== Homo sapiens Lysine-specific demethylase 6B (KDM6B) ==

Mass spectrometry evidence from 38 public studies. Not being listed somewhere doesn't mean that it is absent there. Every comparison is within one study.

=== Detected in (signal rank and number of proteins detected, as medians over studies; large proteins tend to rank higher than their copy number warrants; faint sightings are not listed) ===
  hCMEC/D3 cells [no. 990 of 3200 (1 study)]
  skeletal muscle fibers [no. 810 of 2000 (2 studies, 700 to 910)]
  NT2-D1 cells [no. 1600 of 5000 (1 study)]
  aortic endothelial cells [no. 2200 of 3700 (1 study)]
  D283 Med cells [no. 3900 of 9600 (1 study)]
  CD34+ hematopoietic stem/progenitor cells [no. 3700 of 7000 (1 study)]
  CD4+ T cells [no. 4000 of 7700 (1 study)]
  mesenchymal stem cells [no. 4000 of 7500 (1 study)]
  Jurkat cells [no. 4500 of 7700 (1 study)]
  iPSC-derived cardiomyocytes [no. 5600 of 11000 (1 study)]
  K562 cells [no. 4700 of 6900 (1 study)]
  22Rv1 cells [no. 4900 of 7300 (1 study)]
  SH-SY5Y cells [no. 6000 of 8700 (1 study)]
  MAST109 cells [no. 6100 of 8700 (1 study)]

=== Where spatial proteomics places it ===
  nucleus [NCI-H1568 cells, NCI-H1975 cells, HEK293 cells]
  nucleus, including speckles [HCC827 cells, NCI-H322 cells]

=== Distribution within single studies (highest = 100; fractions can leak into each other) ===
  COG-LL-317 cells 100, MOLT-14 cells 99, MOLT-16 cells 90, KARPAS-45 cells 89, down to COG-LL-394h cells 44

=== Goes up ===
  hypoxia (1% O2, 1 week) vs normoxia (21% O2) [human HEK293 wild-type cells]: 1.9-fold (n=3)
  chronic heat stress 39 °C for 1 day vs 37 °C, wild type [human HEK293T cells]: 3.3-fold (n=3)
  elesclomol with CuCl2 vs vehicle (DMSO) [human HT-1080 fibrosarcoma cells]: 2.6-fold (n=3)
  day 7 of neuronal induction vs undifferentiated iPSCs [human iPSC-derived cells carrying doxycycline-inducible NGN2, cultured feeder-free]: quantified only in Day 7 neurons (n=3)
  day 7 of neuronal differentiation vs undifferentiated iPSCs [human KOLF2.1J iPSCs differentiated into neurons in culture]: 26-fold (n=5)
  day 10 of neuronal differentiation vs undifferentiated iPSCs [human KOLF2.1J iPSCs differentiated into neurons in culture]: 22-fold (n=5)
  day 4 of differentiation vs day 0 iPSCs [human Ff-I01 iPSCs differentiated into hepatocyte-like cells in 2D culture]: 2.3-fold (n=2)
  day 7 of differentiation vs day 0 iPSCs [human Ff-I01 iPSCs differentiated into hepatocyte-like cells in 2D culture]: 2-fold (n=3)
  day 9 of differentiation vs day 0 iPSCs [human Ff-I01 iPSCs differentiated into hepatocyte-like cells in 2D culture]: 2.6-fold (n=3)
  day 11 of differentiation vs day 0 iPSCs [human Ff-I01 iPSCs differentiated into hepatocyte-like cells in 2D culture]: 2.7-fold (n=3); this study has 3 more such comparisons
  large cell neuroendocrine carcinoma vs adenocarcinoma [early-stage non-small cell lung cancer tumours]: 1.4-fold (n=10)
  stimulation (anti-CD3/CD28, IL-12, IL-18, 18 h) vs IL-2 only [IL-2 expanded human MAIT cells isolated from blood and cultured]: 7.7-fold (n=4)
  LPS (100 ng/ml, 4 h) vs unstimulated [CD14+ monocytes purified from human peripheral blood and cultured 4 h in RPMI with 5% FCS]: 6-fold (n=5)
  IFN-γ (24 h) vs no IFN-γ, both with PTP4A1 siRNA [human NCI-H1944 lung adenocarcinoma cells]: 1.3-fold (n=3)
  day 3 vs day 0 of neuronal induction, 2D culture [human ReNcell neural stem cells differentiated into neurons]: 2.1-fold (n=2)
  day 18 vs day 0 of neuronal induction, 2D culture [human ReNcell neural stem cells differentiated into neurons]: 1.9-fold (n=2)
  day 18 vs day 0 of neuronal induction, 3D culture [human ReNcell neural stem cells differentiated into neurons]: 1.4-fold (n=2)
  acidic pH 6.4 vs pH 7.4, both in hypoxia [human SW1222 colorectal cancer cells]: 1.8-fold (n=3)
  temozolomide for 13 days vs untreated [human U251 glioblastoma cells under continuous temozolomide treatment]: 2.1-fold (n=5)

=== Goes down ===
  EBV infection (4 days) vs uninfected [primary B cells isolated from human peripheral blood and cultured]: 1.7-fold (n=3)
  EBV infection (7 days) vs uninfected [primary B cells isolated from human peripheral blood and cultured]: 1.7-fold (n=3)
  EBV infection (14 days) vs uninfected [primary B cells isolated from human peripheral blood and cultured]: 1.9-fold (n=3)
  ALKAL2 with lorlatinib vs ALKAL2 alone, 24 h [human NB1 neuroblastoma cells]: 1.3-fold (n=2)
  MVA infection (12 h) vs mock-infected (12 h) [PMA-differentiated human THP-1 macrophages]: 2.1-fold (n=2)
  MVA infection with cytosine arabinoside (12 h) vs mock-infected (12 h) [PMA-differentiated human THP-1 macrophages]: 1.9-fold (n=2)
  H2O2 (20 min) vs untreated [chromatin fraction of human U2OS cells]: 2.7-fold (n=4)
  H2O2 (60 min) vs untreated [chromatin fraction of human U2OS cells]: quantified only in untreated (n=4)

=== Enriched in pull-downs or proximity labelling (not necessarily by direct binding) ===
  C/EBPα p42-BirA vs BirA alone [neutravidin pull-downs of biotinylated proteins from human NB4 cells expressing BirA ligase]: 8-fold (n=8)
  C/EBPα p30-BirA vs BirA alone [neutravidin pull-downs of biotinylated proteins from human NB4 cells expressing BirA ligase]: 3.4-fold (n=4)
  Ac4GalNAz-labelled pull-down vs vehicle (DMSO) pull-down [streptavidin pull-downs of newly synthesized extracellular matrix proteins from human NCI-H358 lung carcinoma cell tumoroids]: quantified only in tumoroid Ac4GalNAz (n=4)
  EZH2 ProtA-TurboID vs IgG control, after DMSO [human NCI-H69 small cell lung cancer cells]: 2.4-fold (n=3)
  NS4B BioID vs negative control [BioID proximity-labelled proteins from human T-REx HEK293 cells]: 7.9-fold (n=4)

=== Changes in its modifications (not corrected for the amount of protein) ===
  S589 phosphorylation (O15054): 10% serum (10 min) vs untreated [human DLD-1 cells]: 16-fold lower (n=4)
  S802 phosphorylation (O15054): 10% serum (10 min) vs untreated [human BT-474 cells]: 3.4-fold higher (n=4)
  T637 phosphorylation (O15054): 10% serum (10 min) vs untreated [human BT-474 cells]: 14-fold higher (n=4)
  T637 phosphorylation (O15054): 10% serum (10 min) vs untreated [human DLD-1 cells]: 13-fold higher (n=4)
  T637 phosphorylation (O15054): 10% serum (10 min) vs untreated [human HaCaT cells]: 8.8-fold higher (n=4)
  T637 phosphorylation (O15054): 10% serum (10 min) vs untreated [human MIA PaCa-2 cells]: 5.8-fold higher (n=4)